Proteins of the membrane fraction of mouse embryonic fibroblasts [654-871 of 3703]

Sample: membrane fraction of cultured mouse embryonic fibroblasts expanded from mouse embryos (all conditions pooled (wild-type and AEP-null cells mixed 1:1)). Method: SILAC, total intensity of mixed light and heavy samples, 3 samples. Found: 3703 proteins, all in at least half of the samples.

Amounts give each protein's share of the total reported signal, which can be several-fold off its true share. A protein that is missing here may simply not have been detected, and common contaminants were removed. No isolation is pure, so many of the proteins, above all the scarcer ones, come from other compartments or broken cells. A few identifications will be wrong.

| rank | symbol | abundance (%) | usual location |
| --- | --- | --- | --- |
| 654 | Itga11 | 0.02 | membrane |
| 655 | Pycr2 | 0.02 | cytoplasm and mitochondrion |
| 656 | Psmd7 | 0.02 |  |
| 657 | Itgb6 | 0.02 | cell membrane and cell junction |
| 658 | Me1 | 0.02 | cytoplasm |
| 659 | Prrc1 | 0.02 | Golgi and cytoplasm |
| 660 | Nln | 0.02 | mitochondrion and cytoplasm |
| 661 | Eif3m | 0.02 | cytoplasm |
| 662 | Mthfd1 | 0.02 | cytoplasm |
| 663 | Dhrs1 | 0.02 | endoplasmic reticulum |
| 664 | Sec61a1 | 0.02 | endoplasmic reticulum |
| 665 | Cse1l | 0.02 | cytoplasm and nucleus |
| 666 | Atp5mf | 0.02 | mitochondrion |
| 667 | Ubr4 | 0.02 | cytoplasm and cytoskeleton |
| 668 | Cd109 | 0.02 | cell membrane |
| 669 | Afg2a/Katnal2 | 0.02 | cytoplasm and mitochondrion |
| 670 | Mcm2 | 0.019 | nucleus and chromosome |
| 671 | Pofut2 | 0.019 | endoplasmic reticulum and Golgi |
| 672 | Cthrc1 | 0.019 | secreted and extracellular space |
| 673 | Anp32b | 0.019 | nucleus |
| 674 | Ergic1 | 0.019 | endoplasmic reticulum and Golgi |
| 675 | Psma4 | 0.019 | cytoplasm and nucleus |
| 676 | Dnaja2 | 0.019 | membrane |
| 677 | Gmps | 0.019 | cytoplasm and cytosol |
| 678 | Myadm | 0.019 | membrane |
| 679 | Fus | 0.019 | nucleus |
| 680 | Ptgs2 | 0.019 | microsome membrane and endoplasmic reticulum |
| 681 | S100a6 | 0.019 | nucleus and cytoplasm |
| 682 | Eci1 | 0.019 | mitochondrion |
| 683 | Col4a1 | 0.019 | secreted and extracellular space |
| 684 | Parva | 0.019 | cell junction and focal adhesion |
| 685 | Psma3 | 0.019 | cytoplasm and nucleus |
| 686 | Psmb5 | 0.019 | cytoplasm and nucleus |
| 687 | Tmed2 | 0.019 | cytoplasmic vesicle membrane and cytoplasmic vesicle |
| 688 | Eif3g | 0.019 | cytoplasm and nucleus |
| 689 | Rpl32 | 0.019 | cytoplasm |
| 690 | Srp72 | 0.019 |  |
| 691 | Etfdh | 0.019 | mitochondrion |
| 692 | Fkbp3 | 0.019 | nucleus |
| 693 | Eif5 | 0.019 | cytoplasm |
| 694 | Dpp3 | 0.019 | cytoplasm and cytosol |
| 695 | Sae1 | 0.019 | nucleus |
| 696 | Sod2 | 0.019 | mitochondrion |
| 697 | Mcm7 | 0.019 | nucleus and chromosome |
| 698 | Arl6ip5 | 0.018 | endoplasmic reticulum and cell membrane |
| 699 | Snx4 | 0.018 | early endosome and early endosome membrane |
| 700 | Mars1 | 0.018 | cytoplasm and cytosol |
| 701 | Grpel1 | 0.018 | mitochondrion |
| 702 | Ssr4 | 0.018 | endoplasmic reticulum |
| 703 | Tomm22 | 0.018 | mitochondrion |
| 704 | Eif4h | 0.018 | cytoplasm and perinuclear region |
| 705 | Ddah1 | 0.018 |  |
| 706 | Cars1 | 0.018 | cytoplasm |
| 707 | Stoml2 | 0.018 | cell membrane and mitochondrion |
| 708 | Cast | 0.018 |  |
| 709 | Decr1 | 0.018 | mitochondrion |
| 710 | Snx3 | 0.018 | early endosome and cytoplasmic vesicle |
| 711 | Cyp20a1 | 0.018 | membrane |
| 712 | Pacsin2 | 0.018 | cytoplasm and cytoskeleton |
| 713 | Nsdhl | 0.018 | endoplasmic reticulum and lipid droplet |
| 714 | Golim4 | 0.018 | Golgi and endosome membrane |
| 715 | Ranbp1 | 0.018 |  |
| 716 | Rbm3 | 0.017 | nucleus and cytoplasm |
| 717 | Rps26 | 0.017 | cytoplasm and cytosol |
| 718 | Pdgfrb | 0.017 | cell membrane and cytoplasmic vesicle |
| 719 | Btf3 | 0.017 | cytoplasm and nucleus |
| 720 | Hsd17b4 | 0.017 | peroxisome |
| 721 | Mtap | 0.017 | cytoplasm and nucleus |
| 722 | Ralb | 0.017 | cell membrane and midbody |
| 723 | Tmx3 | 0.017 | endoplasmic reticulum |
| 724 | Galnt2 | 0.017 | Golgi and secreted |
| 725 | Igf2bp2 | 0.017 | nucleus and cytoplasm |
| 726 | Snx2 | 0.017 | early endosome membrane and cell projection |
| 727 | Vcam1 | 0.017 | cell membrane and secreted |
| 728 | Ssr1 | 0.017 | endoplasmic reticulum |
| 729 | Aimp1 | 0.017 | nucleus and cytoplasm |
| 730 | Mesd | 0.017 | endoplasmic reticulum |
| 731 | Sgpl1 | 0.017 | endoplasmic reticulum |
| 732 | Ccdc47 | 0.017 | endoplasmic reticulum and rough endoplasmic reticulum membrane |
| 733 | Akr1b1 | 0.017 | cytoplasm |
| 734 | Dctn2 | 0.017 | cytoplasm and cytoskeleton |
| 735 | Rps27l | 0.017 |  |
| 736 | Sh3glb1 | 0.017 | cytoplasm and Golgi |
| 737 | Map4k4 | 0.017 | cytoplasm |
| 738 | Ak1 | 0.017 | cytoplasm |
| 739 | Ubap2l | 0.017 | nucleus and chromosome |
| 740 | Rpl36 | 0.016 | cytoplasm and cytosol |
| 741 | Sec23ip | 0.016 | cytoplasmic vesicle and copii-coated vesicle membrane |
| 742 | Txnl1 | 0.016 | cytoplasm and nucleus |
| 743 | Cyp51a1 | 0.016 | endoplasmic reticulum and microsome membrane |
| 744 | Eif4g2 | 0.016 |  |
| 745 | Stx12 | 0.016 | endosome membrane and Golgi |
| 746 | G6pdx | 0.016 | cytoplasm and cytosol |
| 747 | Rpl34 | 0.016 | cytoplasm and cytosol |
| 748 | Atp6v1b2 | 0.016 | apical cell membrane and melanosome |
| 749 | Ap3d1 | 0.016 | cytoplasm and Golgi |
| 750 | Hnrnpa1 | 0.016 | nucleus and cytoplasm |
| 751 | Ap3b1 | 0.016 | cytoplasmic vesicle and clathrin-coated vesicle membrane |
| 752 | Man2a1 | 0.016 | Golgi |
| 753 | Ndufs3 | 0.016 | mitochondrion |
| 754 | Erlin2 | 0.016 | endoplasmic reticulum |
| 755 | Srprb | 0.016 | endoplasmic reticulum |
| 756 | Ruvbl2 | 0.016 | nucleus and nucleoplasm |
| 757 | Uba6 | 0.016 |  |
| 758 | Col1a2 | 0.016 | secreted and extracellular space |
| 759 | Npepps | 0.016 | cytoplasm and cytosol |
| 760 | Rplp2 | 0.016 |  |
| 761 | Cyfip1 | 0.016 | cytoplasm and perinuclear region |
| 762 | Plxnb2 | 0.016 | cell membrane |
| 763 | Bgn | 0.016 | secreted and extracellular space |
| 764 | Ociad1 | 0.015 | endosome |
| 765 | Ncln | 0.015 | endoplasmic reticulum |
| 766 | Mcm6 | 0.015 | nucleus and chromosome |
| 767 | S100a11 | 0.015 | cytoplasm and nucleus |
| 768 | Rai14 | 0.015 | cytoplasm and cytoskeleton |
| 769 | Ruvbl1 | 0.015 | nucleus and nucleoplasm |
| 770 | Rpl38 | 0.015 | cytoplasm |
| 771 | Lta4h | 0.015 | cytoplasm |
| 772 | Srp68 | 0.015 | cytoplasm and nucleus |
| 773 | Septin7 | 0.015 | cytoplasm and chromosome |
| 774 | Nid1 | 0.015 | secreted and extracellular space |
| 775 | Ppp2cb | 0.015 | cytoplasm and nucleus |
| 776 | Psmb4 | 0.015 | cytoplasm and nucleus |
| 777 | Lamc1 | 0.015 | secreted and extracellular space |
| 778 | M6pr | 0.015 | lysosome |
| 779 | Atp5me | 0.015 | mitochondrion |
| 780 | Ugp2 | 0.015 | cytoplasm |
| 781 | Ndufs2 | 0.015 | mitochondrion |
| 782 | Sel1l | 0.015 | endoplasmic reticulum |
| 783 | Nsun2 | 0.015 | nucleus and nucleolus |
| 784 | G3bp2 | 0.015 | cytoplasm and stress granule |
| 785 | Gart | 0.015 |  |
| 786 | Ctsz | 0.015 | lysosome |
| 787 | Hsph1 | 0.015 | cytoplasm and nucleus |
| 788 | Ecpas | 0.015 | endoplasmic reticulum and endosome |
| 789 | St13 | 0.015 | cytoplasm |
| 790 | Map1a | 0.015 | cytoplasm and cytoskeleton |
| 791 | Mdh1 | 0.015 | cytoplasm and cytosol |
| 792 | Tpp1 | 0.015 | lysosome and melanosome |
| 793 | Farsb | 0.015 | cytoplasm |
| 794 | Septin11 | 0.015 | cytoplasm and cytoskeleton |
| 795 | Opa1 | 0.015 | mitochondrion |
| 796 | Tm9sf4 | 0.015 | membrane and Golgi |
| 797 | Rpl35a | 0.015 | cytoplasm |
| 798 | Ndufa4 | 0.015 | mitochondrion |
| 799 | Gfm1 | 0.015 | mitochondrion |
| 800 | Suclg2 | 0.015 | mitochondrion |
| 801 | Dlg1 | 0.014 | cell membrane and basolateral cell membrane |
| 802 | Cdc37 | 0.014 | cytoplasm |
| 803 | RTRAF | 0.014 | nucleus and cytoplasm |
| 804 | Acadsb | 0.014 | mitochondrion |
| 805 | Arpc4 | 0.014 | cytoplasm and cytoskeleton |
| 806 | Scpep1 | 0.014 | secreted |
| 807 | Golga2 | 0.014 | Golgi and endoplasmic reticulum |
| 808 | Dnaja1 | 0.014 | membrane and cytoplasm |
| 809 | Clint1 | 0.014 |  |
| 810 | Rab5a | 0.014 | cell membrane and early endosome membrane |
| 811 | Nmt1 | 0.014 | cytoplasm and cytosol |
| 812 | Aldh7a1 | 0.014 | cytoplasm and cytosol |
| 813 | Ncstn | 0.014 | membrane and cytoplasmic vesicle membrane |
| 814 | Ppid | 0.014 | cytoplasm and nucleus |
| 815 | Psmd14 | 0.014 |  |
| 816 | Edc4 | 0.014 | cytoplasm and p-body |
| 817 | Timm50 | 0.014 | mitochondrion |
| 818 | Letm1 | 0.014 | mitochondrion |
| 819 | Hnrnpd | 0.014 | nucleus and cytoplasm |
| 820 | Niban1 | 0.014 | cytoplasm and membrane |
| 821 | Plaa | 0.014 | nucleus and cytoplasm |
| 822 | Yars1 | 0.014 | cytoplasm and nucleus |
| 823 | Gns | 0.014 | lysosome |
| 824 | Cnn1 | 0.014 |  |
| 825 | Rps15 | 0.014 | cytoplasm |
| 826 | Rps24 | 0.014 | cytoplasm and nucleus |
| 827 | Col6a3 | 0.014 |  |
| 828 | Hnrnph1 | 0.014 | nucleus and nucleoplasm |
| 829 | Bag6 | 0.014 | cytoplasm and cytosol |
| 830 | Nans | 0.014 | cytoplasm |
| 831 | Anxa7 | 0.014 |  |
| 832 | Gnaq | 0.014 | cell membrane and Golgi |
| 833 | Rab21 | 0.014 | endoplasmic reticulum and Golgi |
| 834 | Gnai3 | 0.014 | cytoplasm and cell membrane |
| 835 | Eif6 | 0.014 | cytoplasm and nucleus |
| 836 | Ivd | 0.014 | mitochondrion |
| 837 | Ap1g1 | 0.014 | Golgi and cytoplasmic vesicle |
| 838 | Prkar2a | 0.013 | cytoplasm and cell membrane |
| 839 | Hibadh | 0.013 | mitochondrion |
| 840 | Mat2a | 0.013 |  |
| 841 | Rpl29 | 0.013 | cytoplasm |
| 842 | Csnk2a1 | 0.013 | nucleus |
| 843 | Golga5 | 0.013 | Golgi |
| 844 | Piezo1 | 0.013 | endoplasmic reticulum and cell membrane |
| 845 | Rras2 | 0.013 | cell membrane and Golgi |
| 846 | Arpc5 | 0.013 | cytoplasm and cytoskeleton |
| 847 | Npc2 | 0.013 | secreted and endoplasmic reticulum |
| 848 | Psmb6 | 0.013 | cytoplasm and nucleus |
| 849 | Rab3gap2 | 0.013 | cytoplasm and endoplasmic reticulum |
| 850 | Mtch2 | 0.013 | mitochondrion |
| 851 | Cox6b1 | 0.013 | mitochondrion |
| 852 | Glrx3 | 0.013 | cytoplasm and cytosol |
| 853 | Ifitm3 | 0.013 | cell membrane and late endosome membrane |
| 854 | Pgrmc2 | 0.013 | membrane and nucleus |
| 855 | Abcf1 | 0.013 | cytoplasm and nucleus |
| 856 | Acsf2 | 0.013 | mitochondrion |
| 857 | Nploc4 | 0.013 | cytoplasm and cytosol |
| 858 | Rpl36a | 0.013 | cytoplasm |
| 859 | Rbbp7 | 0.013 | nucleus |
| 860 | Sfxn1 | 0.013 | mitochondrion |
| 861 | Arl8a | 0.013 | late endosome membrane and lysosome |
| 862 | Gba1 | 0.013 | lysosome |
| 863 | Macf1 | 0.013 | cytoplasm and cytoskeleton |
| 864 | Strn3 | 0.013 | cytoplasm and membrane |
| 865 | Ahcyl1 | 0.013 | endoplasmic reticulum and cytoplasm |
| 866 | Rplp1 | 0.013 |  |
| 867 | Sec24c | 0.013 |  |
| 868 | Ndufa9 | 0.013 | mitochondrion |
| 869 | Tfg | 0.013 |  |
| 870 | Cops4 | 0.013 | cytoplasm and nucleus |
| 871 | Ezr | 0.013 | apical cell membrane and cell projection |